## TG 12:0_18:3_20:4

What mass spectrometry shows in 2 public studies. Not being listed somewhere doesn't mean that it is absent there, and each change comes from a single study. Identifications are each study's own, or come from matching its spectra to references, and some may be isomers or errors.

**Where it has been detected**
• blood plasma (Mus musculus)	1 study
• inguinal adipose tissue (Mus musculus)	1 study
• perigonadal adipose tissue (Mus musculus)	1 study